CBX3 (Chromobox 3) in Chlorocebus sabaeus

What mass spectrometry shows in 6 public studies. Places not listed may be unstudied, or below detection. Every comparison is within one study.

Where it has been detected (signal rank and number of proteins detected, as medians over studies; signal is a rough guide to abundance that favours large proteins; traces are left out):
- Vero E6 cells (Chlorocebus sabaeus with Severe acute respiratory syndrome coronavirus 2) — rank 440 of 4300 (5 studies, 200 to 1800)
- COS-7 cells — rank 730 of 7900 (1 study)
- Vero E6 cells — rank 940 of 5100 (2 studies, 170 to 1700)